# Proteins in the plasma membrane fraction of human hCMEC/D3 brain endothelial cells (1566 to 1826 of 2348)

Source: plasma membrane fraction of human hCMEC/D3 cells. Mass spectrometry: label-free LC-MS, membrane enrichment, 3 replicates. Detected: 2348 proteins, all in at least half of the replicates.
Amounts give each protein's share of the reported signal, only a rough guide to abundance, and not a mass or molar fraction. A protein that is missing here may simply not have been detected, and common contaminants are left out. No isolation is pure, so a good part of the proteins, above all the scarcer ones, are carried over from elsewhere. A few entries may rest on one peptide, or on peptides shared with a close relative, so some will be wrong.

1566. Peptidyl-prolyl cis-trans isomerase FKBP3 (FKBP3) [Q00688]  32 ppm
1567. IST1 homolog (IST1) [P53990]  32 ppm
1568. Thioredoxin reductase-like selenoprotein T (SELENOT) [P62341]  32 ppm
1569. Collagen alpha-2(IV) chain (COL4A2) [P08572]  32 ppm
1570. Cytochrome b (MT-CYB) [P00156]  32 ppm
1571. Proto-oncogene tyrosine-protein kinase Src (SRC) [P12931]  32 ppm
1572. Eukaryotic translation initiation factor 3 subunit D (EIF3D) [O15371]  32 ppm
1573. 28 kDa heat- and acid-stable phosphoprotein (PDAP1) [Q13442]  32 ppm
1574. ER lumen protein-retaining receptor 1 (KDELR1) [P24390]  32 ppm
1575. Putative lipid scramblase CLPTM1 (CLPTM1) [O96005]  32 ppm
1576. Eukaryotic translation initiation factor 3 subunit E (EIF3E) [P60228]  32 ppm
1577. Lysosomal acid lipase/cholesteryl ester hydrolase (LIPA) [P38571]  32 ppm
1578. Alpha-1,3/1,6-mannosyltransferase ALG2 (ALG2) [Q9H553]  31 ppm
1579. Protein-L-isoaspartate(D-aspartate) O-methyltransferase (PCMT1) [P22061]  31 ppm
1580. E3 ubiquitin-protein ligase DTX3L (DTX3L) [Q8TDB6]  31 ppm
1581. Large ribosomal subunit protein eL32 (RPL32) [P62910]  31 ppm
1582. WD repeat-containing protein 11 (WDR11) [Q9BZH6]  31 ppm
1583. Protein SCO1 homolog, mitochondrial (SCO1) [O75880]  31 ppm
1584. 11-beta-hydroxysteroid dehydrogenase 1 (HSD11B1) [P28845]  31 ppm
1585. Serine/arginine-rich splicing factor 1 (SRSF1) [Q07955]  31 ppm
1586. Protein kish-A (TMEM167A) [Q8TBQ9]  31 ppm
1587. DAZ-associated protein 1 (DAZAP1) [Q96EP5]  31 ppm
1588. Eukaryotic translation initiation factor 3 subunit M (EIF3M) [Q7L2H7]  31 ppm
1589. E3 ubiquitin-protein ligase NEDD4-like (NEDD4L) [Q96PU5]  31 ppm
1590. ER membrane protein complex subunit 6 (EMC6) [Q9BV81]  31 ppm
1591. Zinc transporter SLC39A7 (SLC39A7) [Q92504]  31 ppm
1592. Large ribosomal subunit protein bL28m (MRPL28) [Q13084]  31 ppm
1593. Small ribosomal subunit protein mS39 (PTCD3) [Q96EY7]  31 ppm
1594. DCN1-like protein 3 (DCUN1D3) [Q8IWE4]  30 ppm
1595. Serine incorporator 3 (SERINC3) [Q13530]  30 ppm
1596. Peripheral plasma membrane protein CASK (CASK) [O14936]  30 ppm
1597. Mitogen-activated protein kinase 1 (MAPK1) [P28482]  30 ppm
1598. Integrin alpha-7 (ITGA7) [Q13683]  30 ppm
1599. Pyruvate dehydrogenase protein X component, mitochondrial (PDHX) [O00330]  30 ppm
1600. Cytochrome c oxidase copper chaperone (COX17) [Q14061]  30 ppm
1601. ER lumen protein-retaining receptor 3 (KDELR3) [O43731]  30 ppm
1602. Leucine-rich repeat-containing protein 57 (LRRC57) [Q8N9N7]  30 ppm
1603. Maspardin (SPG21) [Q9NZD8]  30 ppm
1604. N(G),N(G)-dimethylarginine dimethylaminohydrolase 1 (DDAH1) [O94760]  29 ppm
1605. Large ribosomal subunit protein mL62 (MRPL58) [Q14197]  29 ppm
1606. Large ribosomal subunit protein uL14m (MRPL14) [Q6P1L8]  29 ppm
1607. Protein TFG (TFG) [Q92734]  29 ppm
1608. Sodium-dependent phosphate transporter 1 (SLC20A1) [Q8WUM9]  29 ppm
1609. Splicing factor U2AF 65 kDa subunit (U2AF2) [P26368]  29 ppm
1610. Galectin-9 (LGALS9) [O00182]  29 ppm
1611. Tubulin beta-2A chain (TUBB2A) [Q13885]  29 ppm
1612. Large ribosomal subunit protein uL16m (MRPL16) [Q9NX20]  29 ppm
1613. Large ribosomal subunit protein mL38 (MRPL38) [Q96DV4]  29 ppm
1614. Glycylpeptide N-tetradecanoyltransferase 1 (NMT1) [P30419]  29 ppm
1615. 5'-nucleotidase domain-containing protein 3 (NT5DC3) [Q86UY8]  29 ppm
1616. Iron-sulfur clusters transporter ABCB7, mitochondrial (ABCB7) [O75027]  29 ppm
1617. TMEM256-PLSCR3 readthrough (NMD candidate) (TMEM256-PLSCR3) [K7ERE1]  29 ppm
1618. Small ribosomal subunit protein uS10m (MRPS10) [P82664]  29 ppm
1619. Transmembrane protein 222 (TMEM222) [Q9H0R3]  29 ppm
1620. ER lumen protein-retaining receptor 2 (KDELR2) [P33947]  29 ppm
1621. Ras suppressor protein 1 (RSU1) [Q15404]  29 ppm
1622. ATP synthase F(1) complex subunit epsilon, mitochondrial (ATP5F1E) [P56381]  29 ppm
1623. Band 4.1-like protein 1 (EPB41L1) [Q9H4G0]  29 ppm
1624. Sigma non-opioid intracellular receptor 1 (SIGMAR1) [Q99720]  28 ppm
1625. Protein sel-1 homolog 1 (SEL1L) [Q9UBV2]  28 ppm
1626. Peroxisomal membrane protein PEX16 (PEX16) [Q9Y5Y5]  28 ppm
1627. DNA replication licensing factor MCM5 (MCM5) [P33992]  28 ppm
1628. Metalloreductase STEAP3 (STEAP3) [Q658P3]  28 ppm
1629. Inactive C-alpha-formylglycine-generating enzyme 2 (SUMF2) [Q8NBJ7]  28 ppm
1630. Deoxyribose-phosphate aldolase (DERA) [Q9Y315]  28 ppm
1631. ORM1-like protein 2 (ORMDL2) [Q53FV1]  28 ppm
1632. Endoplasmic reticulum-Golgi intermediate compartment protein 2 (ERGIC2) [Q96RQ1]  28 ppm
1633. Phosphoacetylglucosamine mutase (PGM3) [O95394]  28 ppm
1634. Alpha-mannosidase 2 (MAN2A1) [Q16706]  28 ppm
1635. Endoplasmic reticulum mannosyl-oligosaccharide 1,2-alpha-mannosidase (MAN1B1) [Q9UKM7]  28 ppm
1636. Cytoplasmic dynein 1 intermediate chain 2 (DYNC1I2) [Q13409]  28 ppm
1637. Protein kinase C alpha type (PRKCA) [P17252]  28 ppm
1638. Macrophage-capping protein (CAPG) [P40121]  28 ppm
1639. Hsc70-interacting protein (ST13) [P50502]  28 ppm
1640. Heparan sulfate 2-O-sulfotransferase 1 (HS2ST1) [Q7LGA3]  27 ppm
1641. Cytochrome c oxidase subunit 6A1, mitochondrial (COX6A1) [P12074]  27 ppm
1642. Ribosome-releasing factor 2, mitochondrial (GFM2) [Q969S9]  27 ppm
1643. Cytochrome c oxidase assembly factor 3 homolog, mitochondrial (COA3) [Q9Y2R0]  27 ppm
1644. TAR DNA-binding protein 43 (TARDBP) [Q13148]  27 ppm
1645. Lysophospholipid acyltransferase 5 (LPCAT3) [Q6P1A2]  27 ppm
1646. Paraspeckle component 1 (PSPC1) [Q8WXF1]  27 ppm
1647. Golgi SNAP receptor complex member 1 (GOSR1) [O95249]  27 ppm
1648. Peflin (PEF1) [Q9UBV8]  27 ppm
1649. Dynamin-1-like protein (DNM1L) [O00429]  27 ppm
1650. Vesicle transport protein SFT2A (SFT2D1) [Q8WV19]  27 ppm
1651. Clathrin interactor 1 (CLINT1) [Q14677]  27 ppm
1652. Vesicle transport protein SEC20 (BNIP1) [Q12981]  27 ppm
1653. Poliovirus receptor (PVR) [P15151]  27 ppm
1654. Tyrosine-protein kinase receptor UFO (AXL) [P30530]  27 ppm
1655. NADH dehydrogenase [ubiquinone] 1 alpha subcomplex subunit 3 (NDUFA3) [O95167]  27 ppm
1656. Multimerin-2 (MMRN2) [Q9H8L6]  26 ppm
1657. Small ribosomal subunit protein uS3m (MRPS24) [Q96EL2]  26 ppm
1658. Histone-binding protein RBBP7 (RBBP7) [Q16576]  26 ppm
1659. Isocitrate dehydrogenase [NADP] cytoplasmic (IDH1) [O75874]  26 ppm
1660. Osteoclast-stimulating factor 1 (OSTF1) [Q92882]  26 ppm
1661. DNA damage-regulated autophagy modulator protein 2 (DRAM2) [Q6UX65]  26 ppm
1662. GTP-binding protein RAD (RRAD) [P55042]  26 ppm
1663. Thioredoxin-related transmembrane protein 2 (TMX2) [Q9Y320]  26 ppm
1664. DnaJ homolog subfamily A member 2 (DNAJA2) [O60884]  26 ppm
1665. Acetyl-CoA acetyltransferase, cytosolic (ACAT2) [Q9BWD1]  26 ppm
1666. Endothelial cell-specific chemotaxis regulator (ECSCR) [Q19T08]  26 ppm
1667. AP-1 complex subunit sigma-2 (AP1S2) [P56377]  26 ppm
1668. NAD(P)H-hydrate epimerase (NAXE) [Q8NCW5]  26 ppm
1669. E3 ubiquitin-protein ligase NEDD4 (NEDD4) [P46934]  26 ppm
1670. NADH dehydrogenase [ubiquinone] 1 beta subcomplex subunit 9 (NDUFB9) [Q9Y6M9]  26 ppm
1671. Prenylated Rab acceptor protein 1 (RABAC1) [Q9UI14]  26 ppm
1672. Tax1-binding protein 3 (TAX1BP3) [O14907]  26 ppm
1673. Obg-like ATPase 1 (OLA1) [Q9NTK5]  26 ppm
1674. Lysosomal alpha-glucosidase (GAA) [P10253]  25 ppm
1675. Bleomycin hydrolase (BLMH) [Q13867]  25 ppm
1676. Protein FMC1 homolog (FMC1) [Q96HJ9]  25 ppm
1677. Heme-binding protein 1 (HEBP1) [Q9NRV9]  25 ppm
1678. Hepatoma-derived growth factor (HDGF) [P51858]  25 ppm
1679. Protein odr-4 homolog (ODR4) [Q5SWX8]  25 ppm
1680. Glycophorin-C (GYPC) [P04921]  25 ppm
1681. Eukaryotic translation initiation factor 3 subunit I (EIF3I) [Q13347]  25 ppm
1682. Ras GTPase-activating protein-binding protein 2 (G3BP2) [Q9UN86]  25 ppm
1683. Ribosomal L1 domain-containing protein 1 (RSL1D1) [O76021]  25 ppm
1684. Transaldolase (TALDO1) [P37837]  25 ppm
1685. Guanine nucleotide-binding protein G(I)/G(S)/G(O) subunit gamma-10 (GNG10) [P50151]  25 ppm
1686. Cyclin-dependent kinase inhibitor 2A (CDKN2A) [P42771]  25 ppm
1687. HCG2044781 (PEDS1-UBE2V1) [I3L0A0]  25 ppm
1688. Volume-regulated anion channel subunit LRRC8E (LRRC8E) [Q6NSJ5]  25 ppm
1689. ATP-dependent RNA helicase DHX30 (DHX30) [Q7L2E3]  25 ppm
1690. Acyl-coenzyme A thioesterase 8 (ACOT8) [O14734]  25 ppm
1691. Nicotinamide N-methyltransferase (NNMT) [P40261]  25 ppm
1692. Prostaglandin E synthase (PTGES) [O14684]  25 ppm
1693. Syndecan-1 (SDC1) [P18827]  25 ppm
1694. Cleavage and polyadenylation specificity factor subunit 5 (NUDT21) [O43809]  24 ppm
1695. Large ribosomal subunit protein uL29m (MRPL47) [Q9HD33]  24 ppm
1696. G-rich sequence factor 1 (GRSF1) [Q12849]  24 ppm
1697. Protein YIF1A (YIF1A) [O95070]  24 ppm
1698. Rabankyrin-5 (ANKFY1) [Q9P2R3]  24 ppm
1699. Trans-Golgi network integral membrane protein 2 (TGOLN2) [O43493]  24 ppm
1700. Elongin-B (ELOB) [Q15370]  24 ppm
1701. Transcription factor BTF3 (BTF3) [P20290]  24 ppm
1702. Regulator of nonsense transcripts 1 (UPF1) [Q92900]  24 ppm
1703. cAMP-dependent protein kinase catalytic subunit alpha (PRKACA) [P17612]  24 ppm
1704. Mitochondrial import inner membrane translocase subunit TIM16 (PAM16) [Q9Y3D7]  24 ppm
1705. Vacuolar ATPase assembly protein VMA12 (VMA12) [Q8N511]  24 ppm
1706. Surfeit locus protein 1 (SURF1) [Q15526]  24 ppm
1707. Transmembrane 4 L6 family member 1 (TM4SF1) [P30408]  24 ppm
1708. Casein kinase II subunit beta (CSNK2B) [P67870]  24 ppm
1709. Amyloid beta precursor like protein 2 (APLP2) [Q06481]  24 ppm
1710. Lethal(2) giant larvae protein homolog 1 (LLGL1) [Q15334]  24 ppm
1711. Heterogeneous nuclear ribonucleoprotein A3 (HNRNPA3) [P51991]  24 ppm
1712. Cartilage-associated protein (CRTAP) [O75718]  24 ppm
1713. Ras-interacting protein 1 (RASIP1) [Q5U651]  24 ppm
1714. Septin-8 (SEPTIN8) [Q92599]  24 ppm
1715. Large ribosomal subunit protein mL48 (MRPL48) [Q96GC5]  24 ppm
1716. Large subunit GTPase 1 homolog (LSG1) [Q9H089]  23 ppm
1717. Complement component C1q receptor (CD93) [Q9NPY3]  23 ppm
1718. Glutaminyl-peptide cyclotransferase-like protein (QPCTL) [Q9NXS2]  23 ppm
1719. Dol-P-Man:Man(5)GlcNAc(2)-PP-Dol alpha-1,3-mannosyltransferase (ALG3) [Q92685]  23 ppm
1720. Short/branched chain specific acyl-CoA dehydrogenase, mitochondrial (ACADSB) [P45954]  23 ppm
1721. Syntaxin-18 (STX18) [Q9P2W9]  23 ppm
1722. Protein diaphanous homolog 1 (DIAPH1) [O60610]  23 ppm
1723. Heterogeneous nuclear ribonucleoprotein A0 (HNRNPA0) [Q13151]  23 ppm
1724. Protein SEC13 homolog (SEC13) [P55735]  23 ppm
1725. Chitinase domain-containing protein 1 (CHID1) [Q9BWS9]  23 ppm
1726. 2-oxoisovalerate dehydrogenase subunit beta, mitochondrial (BCKDHB) [P21953]  23 ppm
1727. General vesicular transport factor p115 (USO1) [O60763]  23 ppm
1728. Mitochondrial Rho GTPase 1 (RHOT1) [Q8IXI2]  23 ppm
1729. Signal recognition particle subunit SRP68 (SRP68) [Q9UHB9]  23 ppm
1730. Gamma-secretase subunit APH-1A (APH1A) [Q96BI3]  23 ppm
1731. V-type proton ATPase 116 kDa subunit a 2 (ATP6V0A2) [Q9Y487]  23 ppm
1732. Uncharacterized protein (N/A) [U3KQK5]  23 ppm
1733. Procathepsin L (CTSL) [P07711]  23 ppm
1734. CCN family member 2 (CCN2) [P29279]  23 ppm
1735. Neurolysin, mitochondrial (NLN) [Q9BYT8]  23 ppm
1736. Ras-related protein Rab-3B (RAB3B) [P20337]  23 ppm
1737. Four and a half LIM domains protein 1 (FHL1) [Q13642]  22 ppm
1738. UL16-binding protein 2 (ULBP2) [Q9BZM5]  22 ppm
1739. Copine-2 (CPNE2) [Q96FN4]  22 ppm
1740. Apoptosis regulator BAX (BAX) [Q07812]  22 ppm
1741. Acidic leucine-rich nuclear phosphoprotein 32 family member A (ANP32A) [P39687]  22 ppm
1742. Protein unc-45 homolog A (UNC45A) [Q9H3U1]  22 ppm
1743. Signal recognition particle subunit SRP72 (SRP72) [O76094]  22 ppm
1744. Fibronectin type-III domain-containing protein 3A (FNDC3A) [Q9Y2H6]  22 ppm
1745. GDH/6PGL endoplasmic bifunctional protein (H6PD) [O95479]  22 ppm
1746. Solute carrier family 15 member 4 (SLC15A4) [Q8N697]  22 ppm
1747. Matrin-3 (MATR3) [P43243]  22 ppm
1748. GPI-anchor transamidase (PIGK) [Q92643]  22 ppm
1749. Cyclin-Y-like protein 1 (CCNYL1) [Q8N7R7]  22 ppm
1750. Cullin-4B (CUL4B) [Q13620]  22 ppm
1751. Proteasome subunit beta type-8 (PSMB8) [P28062]  22 ppm
1752. Acyl-protein thioesterase 1 (LYPLA1) [O75608]  22 ppm
1753. Very long chain fatty acid elongase 1 (ELOVL1) [Q9BW60]  22 ppm
1754. Glycerol kinase (GK) [P32189]  22 ppm
1755. Scaffold protein ILK (ILK) [Q13418]  22 ppm
1756. E3 ubiquitin-protein ligase RNF13 (RNF13) [O43567]  22 ppm
1757. Multiple inositol polyphosphate phosphatase 1 (MINPP1) [Q9UNW1]  22 ppm
1758. Small ribosomal subunit protein mS40 (MRPS18B) [Q9Y676]  22 ppm
1759. Rho GDP-dissociation inhibitor 2 (ARHGDIB) [P52566]  22 ppm
1760. Activated RNA polymerase II transcriptional coactivator p15 (SUB1) [P53999]  22 ppm
1761. Sodium bicarbonate cotransporter 3 (SLC4A7) [Q9Y6M7]  21 ppm
1762. Alanine--tRNA ligase, mitochondrial (AARS2) [Q5JTZ9]  21 ppm
1763. Coatomer subunit zeta-1 (COPZ1) [P61923]  21 ppm
1764. eIF5-mimic protein 2 (BZW1) [Q7L1Q6]  21 ppm
1765. Amyloid-beta precursor protein (APP) [P05067]  21 ppm
1766. Exocyst complex component 1 (EXOC1) [Q9NV70]  21 ppm
1767. Ubiquitin-associated protein 2-like (UBAP2L) [Q14157]  21 ppm
1768. Sperm-associated antigen 1 (SPAG1) [Q07617]  21 ppm
1769. ATP-dependent RNA helicase DHX15 (DHX15) [O43143]  21 ppm
1770. Glypican-1 (GPC1) [P35052]  21 ppm
1771. Cytoskeleton-associated protein 5 (CKAP5) [Q14008]  21 ppm
1772. Insulin-like growth factor 2 mRNA-binding protein 2 (IGF2BP2) [Q9Y6M1]  21 ppm
1773. Growth hormone-inducible transmembrane protein (GHITM) [Q9H3K2]  21 ppm
1774. Protein YIPF5 (YIPF5) [Q969M3]  21 ppm
1775. Protein transport protein Sec24D (SEC24D) [O94855]  20 ppm
1776. Mitochondrial fission regulator 1-like (MTFR1L) [Q9H019]  20 ppm
1777. UTP--glucose-1-phosphate uridylyltransferase (UGP2) [Q16851]  20 ppm
1778. Protein DEK (DEK) [P35659]  20 ppm
1779. Ubiquitin-conjugating enzyme E2 K (UBE2K) [P61086]  20 ppm
1780. S-formylglutathione hydrolase (ESD) [P10768]  20 ppm
1781. Peptidyl-prolyl cis-trans isomerase FKBP5 (FKBP5) [Q13451]  20 ppm
1782. NADP-dependent malic enzyme, mitochondrial (ME3) [Q16798]  20 ppm
1783. Large ribosomal subunit protein uL15m (MRPL15) [Q9P015]  20 ppm
1784. Charged multivesicular body protein 6 (CHMP6) [Q96FZ7]  20 ppm
1785. Prefoldin subunit 6 (PFDN6) [O15212]  20 ppm
1786. Transcription intermediary factor 1-beta (TRIM28) [Q13263]  20 ppm
1787. Oxysterol-binding protein-related protein 9 (OSBPL9) [Q96SU4]  20 ppm
1788. Sulfate transporter (SLC26A2) [P50443]  20 ppm
1789. Complex I assembly factor TIMMDC1, mitochondrial (TIMMDC1) [Q9NPL8]  20 ppm
1790. Bcl-2-like protein 12 (BCL2L12) [Q9HB09]  20 ppm
1791. Sodium-coupled neutral amino acid transporter 5 (SLC38A5) [Q8WUX1]  20 ppm
1792. Calcium release-activated calcium channel protein 1 (ORAI1) [Q96D31]  20 ppm
1793. Golgin subfamily A member 2 (GOLGA2) [Q08379]  20 ppm
1794. Ubiquinol-cytochrome c reductase complex assembly factor 2 (UQCC2) [Q9BRT2]  20 ppm
1795. Ubiquilin-2 (UBQLN2) [Q9UHD9]  20 ppm
1796. Serine/threonine-protein kinase OSR1 (OXSR1) [O95747]  20 ppm
1797. Nucleosome assembly protein 1-like 4 (NAP1L4) [Q99733]  20 ppm
1798. Insulin-like growth factor 1 receptor (IGF1R) [P08069]  20 ppm
1799. Small ribosomal subunit protein eS27 (RPS27) [P42677]  20 ppm
1800. Rab11 family-interacting protein 1 (RAB11FIP1) [Q6WKZ4]  19 ppm
1801. Protoporphyrinogen oxidase (PPOX) [P50336]  19 ppm
1802. Protein GOLM2 (GOLM2) [Q6P4E1]  19 ppm
1803. Derlin-2 (DERL2) [Q9GZP9]  19 ppm
1804. NSFL1 cofactor p47 (NSFL1C) [Q9UNZ2]  19 ppm
1805. Translationally-controlled tumor protein (TPT1) [P13693]  19 ppm
1806. Very-long-chain (3R)-3-hydroxyacyl-CoA dehydratase 2 (HACD2) [Q6Y1H2]  19 ppm
1807. Dolichyl-diphosphooligosaccharide--protein glycosyltransferase subunit KCP2 (KRTCAP2) [Q8N6L1]  19 ppm
1808. PTB domain-containing engulfment adapter protein 1 (GULP1) [Q9UBP9]  19 ppm
1809. Microtubule-associated protein 1B (MAP1B) [P46821]  19 ppm
1810. Short-chain specific acyl-CoA dehydrogenase, mitochondrial (ACADS) [P16219]  19 ppm
1811. C-X-C motif chemokine 5 (CXCL5) [P42830]  19 ppm
1812. Twinfilin-1 (TWF1) [Q12792]  19 ppm
1813. Vacuolar ATPase assembly protein VMA22 (VMA22) [Q96NT0]  19 ppm
1814. Adenine phosphoribosyltransferase (APRT) [P07741]  19 ppm
1815. Rhomboid domain-containing protein 2 (RHBDD2) [Q6NTF9]  19 ppm
1816. Probable arginine--tRNA ligase, mitochondrial (RARS2) [Q5T160]  19 ppm
1817. Growth/differentiation factor 15 (GDF15) [Q99988]  19 ppm
1818. NAD(P)H oxidoreductase RTN4IP1, mitochondrial (RTN4IP1) [Q8WWV3]  19 ppm
1819. Target of Myb1 membrane trafficking protein (TOM1) [O60784]  19 ppm
1820. Tight junction protein 2 (TJP2) [Q9UDY2]  18 ppm
1821. Mitochondrial thiamine pyrophosphate carrier (SLC25A19) [Q9HC21]  18 ppm
1822. Phosphoprotein associated with glycosphingolipid-enriched microdomains 1 (PAG1) [Q9NWQ8]  18 ppm
1823. ATP-dependent zinc metalloprotease YME1L1 (YME1L1) [Q96TA2]  18 ppm
1824. Sorcin (SRI) [P30626]  18 ppm
1825. Serine/threonine-protein kinase N2 (PKN2) [Q16513]  18 ppm
1826. IgG receptor FcRn large subunit p51 (FCGRT) [P55899]  18 ppm